Small molecules in brown rice grains of the japonica cultivar Nipponbare by GC-TOF/MS

Dehusked (brown) rice kernels of Nipponbare, the japonica cultivar used for the rice reference genome, were ground and extracted with methanol, chloroform and water. The extracts were derivatized by methoximation and trimethylsilylation and analysed by gas chromatography with time-of-flight mass spectrometry, which mainly captures sugars, amino and organic acids, fatty acids and sterols. Brown rice keeps the bran layers and the embryo, so it is not just endosperm starch.

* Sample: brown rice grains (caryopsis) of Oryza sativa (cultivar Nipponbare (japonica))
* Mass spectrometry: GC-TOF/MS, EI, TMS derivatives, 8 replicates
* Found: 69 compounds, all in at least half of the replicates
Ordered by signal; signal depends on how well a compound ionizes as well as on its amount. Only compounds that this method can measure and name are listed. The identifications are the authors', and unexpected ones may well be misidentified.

Sucrose; Glucose; Linoleic acid; Palmitic acid; Proline; Fructose; myo-Inositol; Alanine; Citric acid; Aspartic acid; Pyroglutamic acid; Tryptophan; myo-Inositol 1-phosphate; Stigmasterol; Lysine; Glycine; Valine; Galacturonic acid; Allantoin; Tryptamine; Threonine; Trehalose; Malic acid; Phosphate; Lactic acid; 4-Aminobutyric acid; Ornithine; Tyrosine.
N-Acetylglucosamine; Isoleucine; Arabinose; Nicotinic acid; Phytol; Glutamine; Glycerol; Phenylalanine; Glutamic acid; Ribose; Sinapic acid; Homoserine; Sorbitol; Dihydrouracil; Caffeic acid; Leucine; Threonic acid; alpha-Tocopherol; Benzoic acid; beta-Alanine; Glyceric acid; Methionine; Urea; Glycolic acid; Fumaric acid; Cysteine; Shikimic acid; Histidine.
Galactinol; Serotonin; 2-Oxoglutaric acid; Fructose 6-phosphate; Isocitric acid; 1,3-Diaminopropane; Succinic acid; Glutaric acid; Aconitic acid; Glucose 6-phosphate; Suberic acid; Spermidine; Quinic acid.

Sucrose is by far the strongest signal, followed by glucose and the fatty acids linoleic and palmitic acid, which fits a stored grain whose bran and germ hold oil and soluble sugar. Free amino acids and TCA-cycle acids give much weaker signals. The replicates are portions of ground powder from bulked seed, not separate plants.